STK39 (Protein kinase domain-containing protein) in Cavia porcellus [H0VP19]

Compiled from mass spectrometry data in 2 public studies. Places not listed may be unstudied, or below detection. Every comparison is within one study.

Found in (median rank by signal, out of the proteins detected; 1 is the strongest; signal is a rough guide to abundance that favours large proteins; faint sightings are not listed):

  retina	rank 2400 of 6600 (1 study)
  sclera	rank 3200 of 6100 (1 study)
  choroid	rank 4300 of 6700 (1 study)

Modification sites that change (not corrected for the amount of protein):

  S427 phosphorylation (XP_012997784.1): aortic constriction plus isoproterenol heart failure vs sham control [left ventricle free wall of guinea pig hearts]: 1.6× higher (n=4)